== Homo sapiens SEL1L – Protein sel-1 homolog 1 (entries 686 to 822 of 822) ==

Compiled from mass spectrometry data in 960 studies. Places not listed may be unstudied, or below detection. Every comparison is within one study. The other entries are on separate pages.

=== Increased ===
• day 4 vs day 0 of neuronal differentiation, in H9 human embryonic stem cells differentiating into induced neurons by NGN2 induction: 1.4-fold (n=2)
• day 6 vs day 0 of neuronal differentiation, in H9 human embryonic stem cells differentiating into induced neurons by NGN2 induction: 1.5-fold (n=2)
• day 8 vs day 0 of neuronal differentiation, in H9 human embryonic stem cells differentiating into induced neurons by NGN2 induction: 1.7-fold (n=2); this study has 2 more such comparisons
• 9 days of differentiation vs undifferentiated iPSCs, in human iPSC-derived NGN2-induced glial-free excitatory neurons (igNeurons) differentiated from iPSCs: 2.4-fold (n=3)
• day 40 neurons vs undifferentiated iPSCs, in human iPSC-derived NGN2-induced glial-free excitatory neurons (igNeurons) differentiated from iPSCs: 3.5-fold (n=3)
• day 7 of neuronal induction vs undifferentiated iPSCs, in human iPSC-derived cells carrying doxycycline-inducible NGN2, cultured feeder-free: 2.4-fold (n=3)
• day 14 of neuronal induction vs undifferentiated iPSCs, in human iPSC-derived cells carrying doxycycline-inducible NGN2, cultured feeder-free: 2.7-fold (n=3)
• day 60 vs day 5 of maturation, cTnC D65A mutant, in human iPSC-derived cardiomyocytes: 1.8-fold (n=3)
• iPSC-derived endothelial cells (day 21) vs undifferentiated iPSCs, in human iPSC-derived endothelial cells vs human induced pluripotent stem cells: 2.4-fold (n=3)
• day 17 of differentiation vs day 0, in human induced pluripotent stem cells differentiated into keratinocytes in culture: 2.3-fold (n=5)
• day 3 of neuronal differentiation vs undifferentiated iPSCs, in human KOLF2.1J iPSCs differentiated into neurons in culture: 1.7-fold (n=5)
• day 7 of neuronal differentiation vs undifferentiated iPSCs, in human KOLF2.1J iPSCs differentiated into neurons in culture: 1.9-fold (n=5)
• day 10 of neuronal differentiation vs undifferentiated iPSCs, in human KOLF2.1J iPSCs differentiated into neurons in culture: 1.5-fold (n=5)
• day 21 of neuronal differentiation vs undifferentiated iPSCs, in human KOLF2.1J iPSCs differentiated into neurons in culture: 1.8-fold (n=5)
• day 5 vs day 0 of doxycycline-induced NGN3 differentiation, in human NGN3-inducible iPSC-derived neurons (NGN3m line) differentiated in culture: 1.7-fold (n=3)
• day 5 vs day 3 of doxycycline-induced NGN3 differentiation, in human NGN3-inducible iPSC-derived neurons (NGN3m line) differentiated in culture: 1.5-fold (n=3)
• day 4 of differentiation vs day 0 iPSCs, in human Ff-I01 iPSCs differentiated into hepatocyte-like cells in 2D culture: 2.8-fold (n=2)
• day 7 of differentiation vs day 0 iPSCs, in human Ff-I01 iPSCs differentiated into hepatocyte-like cells in 2D culture: 3-fold (n=3)
• day 9 of differentiation vs day 0 iPSCs, in human Ff-I01 iPSCs differentiated into hepatocyte-like cells in 2D culture: 3.1-fold (n=3)
• day 11 of differentiation vs day 0 iPSCs, in human Ff-I01 iPSCs differentiated into hepatocyte-like cells in 2D culture: 3.9-fold (n=3); this study has 3 more such comparisons
• activation for 18 h vs unstimulated, in human Jurkat T cells: 1.5-fold (n=3)
• pitavastatin (24 h) vs DMSO, in BRAF-inhibitor resistant cells, in human K029A melanoma cells: 1.3-fold (n=3)
• PMA vs untreated, in SNORD98-inactivated cells, in human K562 cells with SNORD98 gene inactivated: 1.6-fold (n=4)
• PMA vs untreated, in SNORD91A-inactivated cells, in human K562 cells with SNORD91A gene inactivated: 2.4-fold (n=4)
• 50 µM forskolin (24 h) vs ethanol solvent control, in human KGN granulosa tumor cells: 1.5-fold (n=3)
• differentiation day 2 (48 h) vs proliferating myoblasts (day -1), in immortalized human KM155C25 skeletal muscle satellite cells: 1.3-fold (n=3)
• differentiation day 3 (72 h) vs proliferating myoblasts (day -1), in immortalized human KM155C25 skeletal muscle satellite cells: 1.9-fold (n=3)
• differentiation day 4 (96 h) vs proliferating myoblasts (day -1), in immortalized human KM155C25 skeletal muscle satellite cells: 2.1-fold (n=3)
• hepatocellular carcinoma vs intrahepatic cholangiocarcinoma on normal liver, in fresh-frozen tumour tissue from patients with liver or bile duct cancers: 1.7-fold (n=6)
• lymphocyte-rich hepatocellular carcinoma vs adjacent normal tissue, in formalin-fixed paraffin-embedded liver tissue from patients with hepatocellular carcinoma: quantified only in lymphocyte-rich HCC (n=13)
• 10 nM R1881 vs ethanol vehicle, in human LNCaP cells grown in charcoal-stripped serum medium: 2.1-fold (n=3)
• compound T (48 h) vs DMSO, in human LNCaP cells: 1.5-fold (n=3)
• CL1-5 cell line vs CL1-0 cell line, in membrane proteins from human lung adenocarcinoma cell lines: 1.6-fold (n=3)
• M2a vs M1 polarization, both in 2D culture, in human macrophages cultured on type I collagen: 2.9-fold (n=2)
• palbociclib (7 days) vs DMSO, in serum-containing medium, in human MDA-MB-231 breast cancer cells: 1.5-fold (n=2)
• palbociclib (7 days) vs DMSO, serum-free medium for the last 24 h, in human MDA-MB-231 breast cancer cells: 1.4-fold (n=3)
• day 59 duct-like organoids vs day 13 pancreatic progenitors, in pancreatic cells differentiated in vitro from human embryonic stem cell line HUES8: 2.2-fold (n=3)
• day 8 vs day 0 of neuronal induction, 2D culture, in human ReNcell neural stem cells differentiated into neurons: 1.9-fold (n=2)
• day 18 vs day 0 of neuronal induction, 2D culture, in human ReNcell neural stem cells differentiated into neurons: 2-fold (n=2)
• day 3 vs day 0 of neuronal induction, 3D culture, in human ReNcell neural stem cells differentiated into neurons: 1.3-fold (n=2)
• day 8 vs day 0 of neuronal induction, 3D culture, in human ReNcell neural stem cells differentiated into neurons: 1.7-fold (n=2)
• day 18 vs day 0 of neuronal induction, 3D culture, in human ReNcell neural stem cells differentiated into neurons: 1.8-fold (n=2)
• 10 µM TBBPA vs DMSO (8 days), in in vitro differentiated human SGBS adipocytes: 1.6-fold (n=4)
• 10 µM TCBPA vs DMSO (8 days), in in vitro differentiated human SGBS adipocytes: 1.6-fold (n=4)
• retinoic acid (7 days) vs vehicle, in human SH-SY5Y neuroblastoma cells: quantified only in RA 7 d (n=3)
• differentiated vs undifferentiated, wild type, in human SH-SY5Y neuroblastoma cells: 1.9-fold (n=3)
• heterozygous USP7 knockout vs wild type, undifferentiated, in human SH-SY5Y neuroblastoma cells: 1.6-fold (n=3)
• retinoic acid in 10% FBS for 6 days vs undifferentiated, in human SH-SY5Y neuroblastoma cells: 2-fold (n=3)
• retinoic acid then retinoic acid plus TPA in 10% FBS for 6 days vs undifferentiated, in human SH-SY5Y neuroblastoma cells: 2.3-fold (n=3)
• retinoic acid then retinoic acid plus TPA in 3% FBS for 6 days vs undifferentiated, in human SH-SY5Y neuroblastoma cells: 2.4-fold (n=3)
• differentiation for 10 days vs undifferentiated, wild type, in human SH-SY5Y neuroblastoma cells: 1.5-fold (n=3)
• 2 days after wounding vs 1 day after wounding, in full-thickness skin biopsies from leg wounds of healthy older adults: 1.4-fold (n=14)
• FB23-2 (8 µM, 24 h) vs DMSO, in patient-derived SU-DIPGXIII diffuse midline glioma cells: 2.1-fold (n=3)
• PMA-differentiated M0 macrophages vs undifferentiated THP-1 monocytes, in PMA-differentiated human THP-1 macrophages vs human THP-1 cells: 1.8-fold (n=3)
• temozolomide for 6 days vs untreated, in human U251 glioblastoma cells under continuous temozolomide treatment: 1.7-fold (n=5)
• CPSF6 knockdown vs non-silencing control, both at 39 °C, in human U-2 OS osteosarcoma cells: 1.8-fold (n=4)

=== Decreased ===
• CR-1-31-B (10 nM, 36 h) vs DMSO, in BRAF-inhibitor-resistant human A375R melanoma cells selected with PLX4032: 1.5-fold (n=4)
• SARS-CoV-2 infection (24 h) vs mock, in human Calu-3 cells: 1.5-fold (n=3)
• neoplastic parenchyma vs histologically healthy acinar parenchyma, in microdissected parenchymal regions of pancreas from pancreatic ductal adenocarcinoma patients: 3.3-fold (n=9)
• cysteine-free medium vs complete medium (24 h), in human HEK293T cells: 1.5-fold (n=4)
• low-dose deoxynivalenol vs DMSO vehicle, in differentiated human HepaRG hepatocyte-like cells: 1.7-fold (n=4)
• middle-dose deoxynivalenol vs DMSO vehicle, in differentiated human HepaRG hepatocyte-like cells: 1.5-fold (n=4)
• MVA infection (12 h) vs mock-infected, in human HFFF-TERT telomerase-immortalised foreskin fibroblasts: 1.4-fold (n=2)
• iPSC 201B7 vs parental dermal fibroblasts, in human induced pluripotent stem cells 201B7 vs human dermal fibroblasts HDF1388 in culture: 3-fold (n=3)
• baicalein vs control, both stimulated with TGF-β1, in human MRC-5 lung fibroblast cells: 1.5-fold (n=3)
• acinar cell carcinoma vs normal, in formalin-fixed paraffin-embedded pancreas tissue from people: 2.9-fold (n=9)
• pancreatoblastoma vs normal, in formalin-fixed paraffin-embedded pancreas tissue from people: 8.6-fold (n=9)
• pancreatic ductal adenocarcinoma vs normal, in formalin-fixed paraffin-embedded pancreas tissue from people: 6.8-fold (n=9)
• pancreatoblastoma vs acinar cell carcinoma, in formalin-fixed paraffin-embedded pancreas tissue from people: 3-fold (n=10)
• 5 uM brequinar (7 days) vs DMSO, in human PaTu-8902 pancreatic cancer cells: 1.3-fold (n=3)
• enlarged cells vs contact-inhibited cells, both in palbociclib for 6 days, in human RPE1 cells arrested in G1 with palbociclib: 1.5-fold (n=3)
• KSFM vs MEM culture medium in RWPE-1 cells, in human RWPE-1 benign prostate epithelial cells: 1.6-fold (n=3)
• periprosthetic joint infection vs non-infectious arthroplasty failure, in sonicate fluid from arthroplasty components removed at revision surgery from people: 2.2-fold (n=24)

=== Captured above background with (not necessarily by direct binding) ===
• FLAG-SPSB1 pull-down vs empty vector pull-down, in anti-FLAG pull-downs from human 293FT cells: 6.7-fold (n=4)
• HA-EDEM2 pull-down vs empty vector pull-down, in anti-HA pull-downs from human A375 melanoma cells: 8.5-fold (n=3)
• HA-calnexin pull-down vs HA tag alone, mock-infected, in anti-HA pull-downs from human A549 cells constitutively expressing HA-tagged proteins: quantified only in CNX mock (n=4)
• calnexin-HA pull-down vs untagged-cell pull-down, mock-infected, in anti-HA pull-downs of ER-enriched post-mitochondrial fractions from human A549 cells: 3.9-fold (n=6)
• sHA1 pull-down vs biotin alone, in pull-downs with NeutrAvidin beads from lysates of human bone marrow stromal cells: quantified only in sHA1 (n=5)
• RP11-433J24.5 microprotein pull-down vs FLAG control, in anti-FLAG pull-downs from human cells expressing FLAG-tagged constructs: 20-fold (n=3)
• IL-12alpha co-IP vs empty vector, both UV-irradiated, in co-immunoprecipitates from transfected human cells: 2.4-fold (n=3)
• x-alk-TA probe with UV vs without UV, in neutravidin pull-downs of clicked probe-labeled proteins from human epithelial cancer cells: 13-fold (n=4)
• anti-PDZD8 immunoprecipitation vs no-antibody control, in immunoprecipitates from DSP-crosslinked human HCT116 cells: quantified only in PDZD8 IP (n=3)
• anti-Protrudin immunoprecipitation vs no-antibody control, in immunoprecipitates from DSP-crosslinked human HCT116 cells: quantified only in Protrudin IP (n=3)
• GFP-METTL9 pull-down vs GFP alone, in GFP-Trap pull-downs from human HEK-293 T-REx Flp-In cells: quantified only in GFP-METTL9 (n=3)
• STIM1-GFP pull-down vs GFP alone, in anti-GFP pull-downs from whole cell lysates of human HEK293 cells: quantified only in WCL STIM1-GFP (n=3)
• SLC6A8 wild-type pull-down vs GFP alone, in Strep-Tactin pull-downs from human HEK293 Jump-In cells expressing Strep-HA tagged bait: quantified only in SLC6A8 WT (n=2)
• SLC4A3 pull-down vs GFP alone, in StrepTactin pull-downs from doxycycline-induced human HEK 293 cells overexpressing a Strep-HA-tagged bait: quantified only in SLC4A3 (n=2)
• SLC4A4 pull-down vs GFP alone, in StrepTactin pull-downs from doxycycline-induced human HEK 293 cells overexpressing a Strep-HA-tagged bait: quantified only in SLC4A4 (n=2)
• TurboID-NUDT5 vs TurboID-GFP, in streptavidin pull-downs from human HEK293 Flp-In cells expressing doxycycline-induced TurboID-NUDT5, grown with adenosine and biotin vs streptavidin pull-downs from human HEK293 Flp-In cells expressing doxycycline-induced TurboID-GFP, grown with adenosine and biotin: 2.4-fold (n=3)
• GPER1-APEX2 proximity labelling vs APEX2-NES control, in streptavidin pull-downs of biotinylated proteins from human HEK293T cells transiently expressing APEX2 fusion proteins: 16-fold (n=3)
• GPER1-APEX2 with estradiol vs APEX2-NES control, in streptavidin pull-downs of biotinylated proteins from human HEK293T cells transiently expressing APEX2 fusion proteins: 16-fold (n=3)
• PLD3-FLAG pull-down vs untagged PLD3 control, in anti-FLAG pull-downs from human HEK293T cells co-expressing PLD3 and FICD: 25-fold (n=3)
• ER-tag anti-HA IP vs control-tag IP, in human HEK293T cells expressing EMC3-mScarlet epitope-tag constructs: quantified only in ER IP (n=3)
• p53 pull-down vs IgG control, in starvation medium, in anti-p53 (DO1) RIME pull-downs from nuclei of human HepG2 cells: 11-fold (n=3)
• POU5F1B-HA pull-down vs GFP control, in anti-HA pull-downs from human HT29 colorectal cancer cells with doxycycline-induced transgene: 2-fold (n=3)
• HA-tagged VCP pull-down vs empty-vector control pull-down, mock-infected, in anti-HA pull-downs from human Huh7.5 hepatoma cells: quantified only in VCP mock (n=5)
• HSP27 immunoprecipitation vs beads-only control, in anti-HSP27 immunoprecipitations from human LNCaP prostate cancer cells: 2.5-fold (n=3)
• Flag-UBL3 pull-down vs Flag-UBL3 C113/114A mutant pull-down, in anti-FLAG pull-downs from human MDA-MB-231 cells: quantified only in Flag-UBL3 (n=3)
• IFNAR1-TurboID vs Lyn11-GFP-TurboID, both with IFN-α2 for 20 min, in streptavidin pull-downs of biotinylated proteins from human MRC-5/hTERT lung fibroblasts expressing TurboID fusions: quantified only in IFNAR1 20 min (n=3)
• IFNAR1-TurboID vs Lyn11-GFP-TurboID, both with IFN-α2 for 60 min, in streptavidin pull-downs of biotinylated proteins from human MRC-5/hTERT lung fibroblasts expressing TurboID fusions: quantified only in IFNAR1 60 min (n=3)
• 1 µM XO44 probe vs no probe (DMSO only), in XO44 probe pull-downs from human MV4-11 cells: 2.8-fold (n=2)
• endocytosed biotinylated capture vs control capture, hypoxia, in streptavidin pull-downs from patient-derived glioblastoma culture U3047MG: 3.9-fold (n=3)
• probe 2 vs Navtemadlin alone without probe, in streptavidin-enriched proteins from human SJSA-1 cells photo-crosslinked with clickable probes: quantified only in Probe 2 (n=4)
• OB-b3 probe (1 µM) vs null probe (20 µM), in biotin-azide Neutravidin pull-downs of photo-crosslinked probe-labelled proteins from human SJSA-1 cells: quantified only in OB-b3 probe (n=4)
• OP-1 probe (10 µM) vs null probe (20 µM), in biotin-azide Neutravidin pull-downs of photo-crosslinked probe-labelled proteins from human SJSA-1 cells: quantified only in OP-1 probe (n=4)
• PP-2 probe (5 µM) vs null probe (20 µM), in biotin-azide Neutravidin pull-downs of photo-crosslinked probe-labelled proteins from human SJSA-1 cells: quantified only in PP-2 probe (n=4)
• OB-b3 probe vs parent compound OB-b alone, in streptavidin-type (NeutrAvidin) enrichment of probe-labelled proteins from human SJSA-1 cells: quantified only in probe (n=4)
• probe PP-2 vs parent compound without probe, in biotin-neutravidin enrichments of photo-crosslinked, clicked proteins from human SJSA-1 osteosarcoma cells: quantified only in probe (n=4)

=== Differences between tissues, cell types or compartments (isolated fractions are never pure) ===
• density fraction 4 (endo-lysosomal-enriched EVs) vs fraction 1 (plasma membrane-enriched EVs), in extracellular vesicles isolated by density gradient from postmortem brain tissue of individuals with Alzheimer's disease: 1.8-fold higher (n=8)
• density fraction 7 (mitochondria-enriched EVs) vs fraction 4 (endo-lysosomal-enriched EVs), in extracellular vesicles isolated by density gradient from postmortem brain tissue of individuals with Alzheimer's disease: 2-fold higher (n=8)
• cancer-associated fibroblasts vs cancer cell lines, in Homo sapiens: 2.2-fold higher (n=3)
• membrane/organelle fraction vs cytosol, resting cells, in Homo sapiens CD4+ T cells: 5.7-fold higher (n=3)
• isolated cerebral vessels vs bulk cortical tissue, in cortical brain tissue of healthy adult humans: 2-fold higher (n=4)
• fibroblasts vs embryonic stem cells, in Homo sapiens: 2.8-fold higher (n=3)
• fibroblasts vs iPSCs, in Homo sapiens: 3-fold higher (n=3)
• foreskin fibroblasts vs H9 embryonic stem cells, in Homo sapiens: 2.3-fold higher (n=3)
• foreskin fibroblasts vs HS980 embryonic stem cells, in Homo sapiens: 2.1-fold higher (n=3)
• nuclear vs cytoplasmic fraction, mock-infected, in Homo sapiens foreskin fibroblasts: 3.1-fold lower (n=3)
• microsomes vs cell lysate, in human HEK293T cells expressing cleavable epitope-tagged REEP5: 2.6-fold higher (n=3)
• microsomes vs cell lysate, in human HEK293T cells expressing cleavable epitope-tagged SEC61b: 1.6-fold higher (n=3)
• hepatic stellate cells vs hepatocytes, in Homo sapiens: 2-fold lower (n=3)
• HepG2 cells vs PH5CH hepatocytes, in Homo sapiens: 4-fold higher (n=3)
• HT-29 cells vs iPSCs, in Homo sapiens: 1.7-fold lower (n=3)
• HUVECs vs iPSCs, in Homo sapiens: 1.7-fold higher (n=3)
• liver sinusoidal endothelial cells vs hepatocytes, in Homo sapiens: 4.6-fold lower (n=3)
• low-density vs normal-density neutrophils, both from G-CSF-treated donors, in Homo sapiens: 3.8-fold higher (n=6)
• MoVes vs small EVs, in extracellular vesicles from human MDA-MB-231 breast cancer cells: 51-fold higher (n=3)
• nucleus vs cytosol, in human neural stem cells: 1.6-fold higher (n=4)
• hSYN1::dTomato+ neurons vs SOX2::EGFP+ progenitors at day 40, in Homo sapiens: 1.3-fold higher (n=3)
• ductal organoids vs exocrine tissue, in Homo sapiens: 4.2-fold lower (n=2)
• islets vs exocrine tissue, non-pregnant, in Homo sapiens: 1.9-fold lower (n=6)
• stroma vs tumor epithelium, in Homo sapiens: 2.1-fold lower (n=15)
• RKO cells vs iPSCs, in Homo sapiens: 1.6-fold higher (n=3)
• skull vs pelvis, in Homo sapiens: 2.2-fold lower (n=15)
• extruded nanovesicles vs whole cell lysate, in Homo sapiens trophectoderm stem cells: 2.5-fold higher (n=5)
• extracellular vesicles vs whole cell lysate, in Homo sapiens trophectoderm stem cells: 1.8-fold lower (n=6)
• visceral vs subcutaneous adipose tissue, in Homo sapiens: 1.8-fold lower (n=32)